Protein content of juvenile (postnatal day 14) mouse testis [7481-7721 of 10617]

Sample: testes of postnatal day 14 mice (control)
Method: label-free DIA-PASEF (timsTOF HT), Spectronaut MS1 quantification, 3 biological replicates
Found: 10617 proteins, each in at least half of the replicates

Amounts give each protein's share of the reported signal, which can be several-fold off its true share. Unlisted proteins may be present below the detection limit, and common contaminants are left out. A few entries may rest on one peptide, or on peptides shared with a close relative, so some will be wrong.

Gpbp1 | 13 ppm
Zcchc3 | 13 ppm
Vezt | 13 ppm
Hfm1 | 13 ppm
Pcmtd1 | 13 ppm
Pcmtd2 | 13 ppm
Zzz3 | 13 ppm
Xlr5c | 13 ppm
Slc35b2 | 13 ppm
Znf385a | 13 ppm
Rfesd | 13 ppm
Ube2l6 | 13 ppm
Nova1 | 13 ppm
Gm7903 | 13 ppm
Faah | 13 ppm
Iqcd | 13 ppm
Hook2 | 13 ppm
Supt20h | 13 ppm
Kansl1 | 13 ppm
Hira | 13 ppm
Macrod1 | 13 ppm
Orai1 | 13 ppm
Mindy4 | 13 ppm
Ercc1 | 13 ppm
Foxp1 | 13 ppm
Baz2b | 13 ppm
Dnaaf19 | 13 ppm
Neurl4 | 13 ppm
Nedd4l | 13 ppm
Dpf3 | 13 ppm
Tmcc3 | 13 ppm
Stat5b | 13 ppm
Magea10 | 13 ppm
Mrpl42 | 13 ppm
Nme4 | 13 ppm
Dcaf11 | 13 ppm
Ube2d1 | 13 ppm
Rsrc1 | 13 ppm
Ccnc | 13 ppm
Zfp91 | 13 ppm
Lrch1 | 13 ppm
Tnc | 13 ppm
Ttpal | 13 ppm
Clic3 | 13 ppm
Suz12 | 13 ppm
Mcf2 | 13 ppm
Mis18a | 13 ppm
Pter | 13 ppm
Cript | 13 ppm
Bclaf3 | 13 ppm
Samd8 | 13 ppm
Dvl1 | 13 ppm
Pde8a | 13 ppm
Frmpd1 | 13 ppm
Slc30a2 | 13 ppm
Fam184b | 13 ppm
Slc39a10 | 13 ppm
Uxt | 13 ppm
Tyro3 | 13 ppm
Dnah8 | 13 ppm
Pomt2 | 13 ppm
Kif16b | 13 ppm
Ocrl | 13 ppm
Med16 | 13 ppm
Cdca3 | 13 ppm
Polr3k | 13 ppm
Brsk2 | 13 ppm
Senp7 | 13 ppm
Ptprd | 13 ppm
Apbb2 | 13 ppm
Castor1 | 13 ppm
Guf1 | 13 ppm
Nbeal1 | 13 ppm
Sfxn5 | 13 ppm
C1qa | 13 ppm
Il13ra1 | 13 ppm
Umad1 | 13 ppm
Clec16a | 13 ppm
Trabd | 13 ppm
Ccdc50 | 13 ppm
Arhgap33 | 13 ppm
Cep41 | 13 ppm
Nsl1 | 13 ppm
Coil | 13 ppm
Bdh2 | 13 ppm
Arx | 13 ppm
Hfe | 13 ppm
Rccd1 | 13 ppm
Nptx2 | 13 ppm
Ino80e | 13 ppm
Recql4 | 13 ppm
Intu | 13 ppm
Raver2 | 13 ppm
Cox7a2l | 13 ppm
L3mbtl2 | 13 ppm
Surf1 | 13 ppm
Cst6 | 13 ppm
Smco2 | 13 ppm
Pitpnm2 | 13 ppm
Endod1 | 13 ppm
Usp30 | 13 ppm
Nhs | 13 ppm
Esco2 | 13 ppm
Mageb2 | 13 ppm
Fance | 13 ppm
Clock | 13 ppm
Scaper | 13 ppm
Gm50478 | 13 ppm
Akap5 | 13 ppm
Timp2 | 13 ppm
Sac3d1 | 13 ppm
Orc3 | 13 ppm
Cdkn2aipnl | 13 ppm
Snapin | 13 ppm
Ankrd39 | 13 ppm
Phc1 | 13 ppm
R3hdm4 | 13 ppm
Hsf1 | 13 ppm
Fbh1 | 13 ppm
BC004004 | 13 ppm
Pknox2 | 13 ppm
Def8 | 13 ppm
Kansl2 | 13 ppm
Znf131 | 13 ppm
Lrp1b | 13 ppm
Wdfy1 | 13 ppm
Jup | 13 ppm
Rfc1 | 13 ppm
Spidr | 13 ppm
Rab11fip4 | 13 ppm
Slc9a6 | 13 ppm
Nr2c1 | 13 ppm
Hapln1 | 13 ppm
Clcn3 | 13 ppm
Lix1l | 13 ppm
Mrpl3 | 13 ppm
Trim68 | 13 ppm
Ipp | 13 ppm
Lrrcc1 | 13 ppm
Fmnl1 | 13 ppm
Praf2 | 13 ppm
Ahsa2 | 13 ppm
Cnksr3 | 13 ppm
Fsaf1 | 13 ppm
Ube3d | 13 ppm
Tatdn3 | 13 ppm
Pkdcc | 13 ppm
Mrpl33 | 13 ppm
Tcf7 | 13 ppm
Cyth1 | 13 ppm
Rassf8 | 13 ppm
Palb2 | 13 ppm
Htra3 | 13 ppm
Frmd4a | 13 ppm
Znf319 | 13 ppm
Dnmt3b | 13 ppm
Paip2b | 13 ppm
Rnf138 | 13 ppm
Retreg2 | 13 ppm
Krit1 | 13 ppm
Clec2d | 13 ppm
Bmi1 | 13 ppm
Map7d3 | 13 ppm
Rnf13 | 13 ppm
Rbm43 | 13 ppm
Aard | 13 ppm
Znf143 | 13 ppm
Antkmt | 13 ppm
Ccdc167 | 13 ppm
Rftn1 | 13 ppm
C1qtnf3 | 13 ppm
Lig4 | 13 ppm
Deptor | 13 ppm
Nphp1 | 13 ppm
Slc25a36 | 13 ppm
Dapk3 | 13 ppm
Rnf123 | 13 ppm
Tusc2 | 13 ppm
Rrp8 | 13 ppm
P01654 – Ig kappa chain V-III region PC 2880/PC 1229 | 13 ppm
Chchd7 | 13 ppm
Tbc1d10b | 13 ppm
Slc38a10 | 13 ppm
Miga2 | 13 ppm
Lsm11 | 13 ppm
Ccn4 | 13 ppm
Fat4 | 13 ppm
Rsbn1 | 13 ppm
Sntb1 | 13 ppm
Ormdl2 | 13 ppm
Smpd1 | 13 ppm
Lgals3bp | 13 ppm
Alas1 | 13 ppm
Slc25a51 | 13 ppm
Rap1gap | 13 ppm
Eeig2 | 13 ppm
Q8R092 – Protein C1orf43 homolog | 13 ppm
Ablim1 | 13 ppm
Pot1b | 13 ppm
Rad9b | 13 ppm
Rbbp6 | 13 ppm
B3gat3 | 13 ppm
Bbox1 | 13 ppm
Pex13 | 13 ppm
Stx2 | 13 ppm
Cyp26b1 | 13 ppm
Eif1ad | 13 ppm
Plpp3 | 13 ppm
Akt3 | 12 ppm
Ndufb8 | 12 ppm
Acsm3 | 12 ppm
Cdpf1 | 12 ppm
Adgrg1 | 12 ppm
Tmtc3 | 12 ppm
Cdc42bpg | 12 ppm
Unkl | 12 ppm
Ltf | 12 ppm
Sdhaf1 | 12 ppm
Arln | 12 ppm
Clspn | 12 ppm
Pcyt1b | 12 ppm
Hyal2 | 12 ppm
Pms2 | 12 ppm
Cd99 | 12 ppm
Atg10 | 12 ppm
Upf3a | 12 ppm
E2f3 | 12 ppm
Asb3 | 12 ppm
Skap2 | 12 ppm
Slain1 | 12 ppm
Atg2a | 12 ppm
Ccdc102a | 12 ppm
Sgms1 | 12 ppm
B3galnt1 | 12 ppm
Wipf2 | 12 ppm
E2f4 | 12 ppm
Tmem126a | 12 ppm
Plcl1 | 12 ppm
Rasl11a | 12 ppm
Efnb3 | 12 ppm
Pip5k1c | 12 ppm